# 5568503 (Transgelin) in Aedes aegypti [Q1HR19]

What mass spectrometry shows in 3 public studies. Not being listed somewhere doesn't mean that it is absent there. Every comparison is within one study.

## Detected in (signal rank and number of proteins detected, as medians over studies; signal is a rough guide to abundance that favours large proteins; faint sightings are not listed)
Aag-2 cells; rank 21 of 1400 (1 study)
Aag-2 cells (Aedes aegypti with Chikungunya virus); rank 36 of 1300 (1 study)
testis (Aedes aegypti with Wolbachia pipientis); rank 640 of 2400 (1 study)
larva; rank 390 of 860 (1 study)
adult female; rank 310 of 450 (1 study)

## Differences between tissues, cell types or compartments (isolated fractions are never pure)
Aedes aegypti; early embryo vs testis: quantified only in testis (n=3)